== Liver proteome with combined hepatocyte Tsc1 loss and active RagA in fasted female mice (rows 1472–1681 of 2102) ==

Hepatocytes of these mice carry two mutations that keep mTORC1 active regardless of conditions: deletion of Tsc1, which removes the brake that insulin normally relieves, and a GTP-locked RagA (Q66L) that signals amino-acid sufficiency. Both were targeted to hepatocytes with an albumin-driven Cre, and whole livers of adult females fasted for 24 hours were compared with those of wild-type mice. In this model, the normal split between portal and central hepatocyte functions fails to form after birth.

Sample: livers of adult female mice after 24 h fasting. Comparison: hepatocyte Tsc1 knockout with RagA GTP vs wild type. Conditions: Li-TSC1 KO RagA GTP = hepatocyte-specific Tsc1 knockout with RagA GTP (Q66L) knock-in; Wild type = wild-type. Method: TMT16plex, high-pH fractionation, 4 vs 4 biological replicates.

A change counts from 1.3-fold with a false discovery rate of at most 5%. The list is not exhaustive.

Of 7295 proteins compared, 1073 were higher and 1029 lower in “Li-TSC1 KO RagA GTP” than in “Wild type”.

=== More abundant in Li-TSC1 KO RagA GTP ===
gene,description,fold
Knop1,Lysine-rich nucleolar protein 1,1.4×
Fam83h,Protein FAM83H,1.4×
Mia3,Transport and Golgi organization protein 1 homolog,1.4×
Sp110,Sp110 nuclear body protein,1.4×
Lcp1,Plastin-2,1.4×
Hspa5,Endoplasmic reticulum chaperone BiP,1.4×
Arl6,ADP-ribosylation factor-like protein 6,1.4×
Ifitm3,Interferon-induced transmembrane protein 3,1.4×
Lamp1,Lysosome-associated membrane glycoprotein 1,1.4×
Cc2d1b,Coiled-coil and C2 domain-containing protein 1B,1.4×
Crtc2,CREB-regulated transcription coactivator 2,1.4×
Rab1b,Ras-related protein Rab-1B,1.4×
Steap4,Metalloreductase STEAP4,1.4×
Rnf185,E3 ubiquitin-protein ligase RNF185,1.4×
Rcsd1,CapZ-interacting protein,1.4×
Erp29,Endoplasmic reticulum resident protein 29,1.4×
Slc44a2,Choline transporter-like protein 2,1.4×
Impact,Protein IMPACT,1.4×
Upp1,Uridine phosphorylase 1,1.4×
Cux1,Protein CASP,1.4×
Dcun1d2,DCN1-like protein 2,1.4×
Naip2/Naip1,Baculoviral IAP repeat-containing protein 1b,1.4×
Ambp,Protein AMBP,1.4×
Llgl1,Lethal(2) giant larvae protein homolog 1,1.4×
Hspb8,Heat shock protein beta-8,1.4×
Colgalt1,Procollagen galactosyltransferase 1,1.4×
Prxl2b,Prostamide/prostaglandin F synthase,1.4×
Far1,Fatty acyl-CoA reductase 1,1.4×
Iap,IgE-binding protein,1.4×
Apaf1,Apoptotic protease-activating factor 1,1.4×
Tbcb,Tubulin-folding cofactor B,1.4×
Sec23ip,SEC23-interacting protein,1.4×
Akap11,A kinase anchor protein 11,1.4×
Sec61b,Protein transport protein Sec61 subunit beta,1.4×
Leprot,Leptin receptor gene-related protein,1.4×
Nat8f1/Nat8b-ps,N-acetyltransferase 8F1,1.4×
Rnf10,E3 ubiquitin-protein ligase RNF10,1.4×
Aimp1,Aminoacyl tRNA synthase complex-interacting multifunctional protein 1,1.4×
Lamc1,Laminin subunit gamma-1,1.4×
Prrc1,Protein PRRC1,1.4×
Chchd6,MICOS complex subunit Mic25,1.4×
Pea15,Astrocytic phosphoprotein PEA-15,1.4×
Zfc3h1,"Zinc finger, C3H1-type containing",1.4×
Pfdn1,Prefoldin subunit 1,1.4×
Fbln5,Fibulin-5,1.4×
Cp,Ceruloplasmin,1.4×
Tmed10,Transmembrane emp24 domain-containing protein 10,1.4×
Rpap2,Putative RNA polymerase II subunit B1 CTD phosphatase Rpap2,1.4×
Oas1a,2'-5'-oligoadenylate synthase 1A,1.4×
Xaf1,XIAP-associated factor 1,1.4×
Chpt1,Cholinephosphotransferase 1,1.4×
Hs2st1,Heparan sulfate 2-O-sulfotransferase 1,1.4×
Zmiz2,Zinc finger MIZ domain-containing protein 2,1.4×
Pdk3,"[Pyruvate dehydrogenase (acetyl-transferring)] kinase isozyme 3, mitochondrial",1.4×
Chmp2b,Charged multivesicular body protein 2b,1.4×
Pi4k2a,Phosphatidylinositol 4-kinase type 2-alpha,1.4×
Mcam,Cell surface glycoprotein MUC18,1.4×
Sars1,"Serine--tRNA ligase, cytoplasmic",1.4×
Cdv3,Protein CDV3,1.4×
Stk39,STE20/SPS1-related proline-alanine-rich protein kinase,1.4×
Tsn,Translin,1.4×
Chlsn,Cholesin,1.4×
Specc1,Cytospin-B,1.4×
Ywhaq,14-3-3 protein theta,1.4×
Pycr2,Pyrroline-5-carboxylate reductase 2,1.4×
Bag1,BAG family molecular chaperone regulator 1,1.4×
Limd1,LIM domain-containing protein 1,1.4×
Slc12a9,Solute carrier family 12 member 9,1.4×
Atp6v1a,V-type proton ATPase catalytic subunit A,1.4×
Cltb,Clathrin light chain B,1.4×
Ppp2cb,Serine/threonine-protein phosphatase 2A catalytic subunit beta isoform,1.4×
Samd9l,Sterile alpha motif domain-containing protein 9-like,1.4×
Lpl,Lipoprotein lipase,1.4×
Fgr,Tyrosine-protein kinase Fgr,1.4×
Slc25a17,Peroxisomal membrane protein PMP34,1.4×
Ppa1,Inorganic pyrophosphatase,1.4×
Camk1,Calcium/calmodulin-dependent protein kinase type 1,1.4×
Cd5l,CD5 antigen-like,1.4×
P4hb,Protein disulfide-isomerase,1.4×
Naaa,N-acylethanolamine-hydrolyzing acid amidase,1.4×
Tor1aip2,Torsin-1A-interacting protein 2,1.4×
Rnaseh2b,Ribonuclease H2 subunit B,1.4×
Diaph1,Protein diaphanous homolog 1,1.4×
Prdm2,PR domain zinc finger protein 2,1.4×
Rars1,"Arginine--tRNA ligase, cytoplasmic",1.4×
Tbce,Tubulin-specific chaperone E,1.4×
Arhgef5,Rho guanine nucleotide exchange factor 5,1.4×
Pfdn6,Prefoldin subunit 6,1.4×
Abracl,Costars family protein ABRACL,1.4×
C1galt1,Glycoprotein-N-acetylgalactosamine 3-beta-galactosyltransferase 1,1.4×
Cisd2,CDGSH iron-sulfur domain-containing protein 2,1.4×
Dnajc5,DnaJ homolog subfamily C member 5,1.4×
Tuba8,Tubulin alpha-8 chain,1.4×
Ncoa4,Nuclear receptor coactivator 4,1.4×
Bicd2,Protein bicaudal D homolog 2,1.4×
Apcs,Serum amyloid P-component,1.4×
4930523C07Rik,RIKEN cDNA 4930523C07 gene,1.4×
Vps41,Vacuolar protein sorting-associated protein 41 homolog,1.4×
Cybb,NADPH oxidase 2,1.4×
Chmp1a,Charged multivesicular body protein 1a,1.4×
Ttc36,Tetratricopeptide repeat protein 36,1.4×
Klhdc4,Kelch domain-containing protein 4,1.4×
Atp6v1c1,V-type proton ATPase subunit C 1,1.4×
Rab4b,Ras-related protein Rab-4B,1.4×
Sarnp,SAP domain-containing ribonucleoprotein,1.4×

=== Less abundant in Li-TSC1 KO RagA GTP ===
gene,protein,fold
Nvl,Nuclear valosin-containing protein-like,1.4×
Cpt1b,"Carnitine O-palmitoyltransferase 1, muscle isoform",1.4×
Serpina3m,Serine protease inhibitor A3M,1.4×
Rnaset2b/Rnaset2a,Ribonuclease T2-B,1.4×
Ptprb,Receptor-type tyrosine-protein phosphatase beta,1.4×
Klhdc2,Kelch domain-containing protein 2,1.4×
Pdhb,"Pyruvate dehydrogenase E1 component subunit beta, mitochondrial",1.4×
Ndufaf6,"NADH dehydrogenase (ubiquinone) complex I, assembly factor 6",1.4×
Stard10,START domain-containing protein 10,1.4×
Zfp644,Zinc finger protein 644,1.4×
Fhl1,Four and a half LIM domains protein 1,1.4×
Atp5f1a,"ATP synthase F(1) complex subunit alpha, mitochondrial",1.4×
Mccc1,"Methylcrotonoyl-CoA carboxylase subunit alpha, mitochondrial",1.4×
Lin7a,Protein lin-7 homolog A,1.4×
Polr2j,DNA-directed RNA polymerase II subunit RPB11,1.4×
Phyh,"Phytanoyl-CoA dioxygenase, peroxisomal",1.4×
Insr,Insulin receptor,1.4×
Pex11g,Peroxisomal membrane protein 11C,1.4×
Rev3l,DNA polymerase zeta catalytic subunit,1.4×
Ctsz,Cathepsin Z,1.4×
Acss2,"Acetyl-coenzyme A synthetase, cytoplasmic",1.4×
Clec1b,C-type lectin domain family 1 member B,1.4×
Med1,Mediator of RNA polymerase II transcription subunit 1,1.4×
Gbp7,Guanylate-binding protein 7,1.4×
Ranbp6,Ran-binding protein 6,1.4×
Phb2,Prohibitin-2,1.4×
Tars3,"Threonine--tRNA ligase 2, cytoplasmic",1.4×
Mcc,Mutated in colorectal cancers,1.4×
Sec14l4,SEC14-like protein 4,1.4×
Mtatp8,ATP synthase F(0) complex subunit 8,1.4×
Nup188,Nucleoporin NUP188,1.4×
Minpp1,Multiple inositol polyphosphate phosphatase 1,1.4×
Ero1b,ERO1-like protein beta,1.4×
Cwf19l1,CWF19-like protein 1,1.4×
Serpina1d,Alpha-1-antitrypsin 1-4,1.4×
Aqp9,Aquaporin-9,1.4×
Nmt2,Glycylpeptide N-tetradecanoyltransferase 2,1.4×
Pecr,Peroxisomal trans-2-enoyl-CoA reductase,1.4×
Ilkap,Integrin-linked kinase-associated serine/threonine phosphatase 2C,1.4×
Dhrs7,Dehydrogenase/reductase SDR family member 7,1.4×
Acot11,Acyl-coenzyme A thioesterase 11,1.4×
Cat,Catalase,1.4×
Dbt,"Lipoamide acyltransferase component of branched-chain alpha-keto acid dehydrogenase complex, mitochondrial",1.4×
Snx14,Sorting nexin-14,1.4×
Sptbn2,Spectrin beta chain,1.4×
Lactb,"Serine beta-lactamase-like protein LACTB, mitochondrial",1.4×
Fabp7,"Fatty acid-binding protein, brain",1.4×
Naxe,NAD(P)H-hydrate epimerase,1.4×
Slc16a1,Monocarboxylate transporter 1,1.4×
Parl,"Presenilin-associated rhomboid-like protein, mitochondrial",1.4×
Akr1d1,Aldo-keto reductase family 1 member D1,1.4×
Hspd1,"60 kDa heat shock protein, mitochondrial",1.4×
Arsk,Arylsulfatase K,1.4×
Dpp8,Dipeptidyl peptidase 8,1.4×
Myo1b,Unconventional myosin-Ib,1.4×
Slc25a22,Mitochondrial glutamate carrier 1,1.4×
Patj,InaD-like protein,1.4×
Naglu,Alpha-N-acetylglucosaminidase,1.4×
Slc35e1,Solute carrier family 35 member E1,1.4×
Gcdh,"Glutaryl-CoA dehydrogenase, mitochondrial",1.4×
L3hypdh,Trans-L-3-hydroxyproline dehydratase,1.4×
Exoc3l2,Exocyst complex component 3-like 2,1.4×
Fdxr,"NADPH:adrenodoxin oxidoreductase, mitochondrial",1.4×
Gna12,Guanine nucleotide-binding protein subunit alpha-12,1.4×
Tmem41b,Transmembrane protein 41B,1.4×
Adgre1,Adhesion G protein-coupled receptor E1,1.4×
Ciao1,Probable cytosolic iron-sulfur protein assembly protein CIAO1,1.4×
Gatd3,"Glutamine amidotransferase-like class 1 domain-containing protein 3, mitochondrial",1.4×
H2az2/H2az1,Histone H2A.V,1.4×
Pyurf,"Protein preY, mitochondrial",1.4×
Cox6b1,Cytochrome c oxidase subunit 6B1,1.4×
Slc25a11,Mitochondrial 2-oxoglutarate/malate carrier protein,1.4×
Ces2g,Carboxylic ester hydrolase,1.4×
Bag5,BAG family molecular chaperone regulator 5,1.4×
Igtp,Immunity-related GTPase family M protein 3,1.4×
Mtmr14,"Phosphatidylinositol-3,5-bisphosphate 3-phosphatase MTMR14",1.4×
Acnat1,Acyl-coenzyme A amino acid N-acyltransferase 1,1.4×
Cyp2d26,Cytochrome P450 2D26,1.4×
Folr2,Folate receptor beta,1.4×
Pdha1,"Pyruvate dehydrogenase E1 component subunit alpha, somatic form, mitochondrial",1.4×
Mtg1,Mitochondrial ribosome-associated GTPase 1,1.4×
Urad,2-oxo-4-hydroxy-4-carboxy-5-ureidoimidazoline decarboxylase,1.4×
Ahcy,Adenosylhomocysteinase,1.4×
Eml2,Echinoderm microtubule-associated protein-like 2,1.4×
Isoc1,Isochorismatase domain-containing protein 1,1.4×
Lrrc8c,Volume-regulated anion channel subunit LRRC8C,1.4×
Rxra,Retinoic acid receptor RXR-alpha,1.4×
Dnmbp,Dynamin-binding protein,1.4×
Rragc,Ras-related GTP-binding protein C,1.4×
Kyat3,Kynurenine--oxoglutarate transaminase 3,1.4×
Lrpprc,"Leucine-rich PPR motif-containing protein, mitochondrial",1.4×
Ppp1r3b,Protein phosphatase 1 regulatory subunit 3B,1.4×
Idh2,"Isocitrate dehydrogenase [NADP], mitochondrial",1.4×
Prdx3,"Thioredoxin-dependent peroxide reductase, mitochondrial",1.4×
Eno1,Alpha-enolase,1.4×
Cnp,"2',3'-cyclic-nucleotide 3'-phosphodiesterase",1.4×
Homer2,Homer protein homolog 2,1.4×
Ciao2a,Cytosolic iron-sulfur assembly component 2A,1.4×
Dnajc30,"DnaJ homolog subfamily C member 30, mitochondrial",1.4×
F12,Coagulation factor XII,1.4×
Gnaq,Guanine nucleotide-binding protein G(q) subunit alpha,1.4×
Atp5pb,"ATP synthase peripheral stalk subunit b, mitochondrial",1.4×
Fads1,Acyl-CoA (8-3)-desaturase,1.4×
Hsd17b4,Peroxisomal multifunctional enzyme type 2,1.4×
Ctso,Cathepsin O,1.4×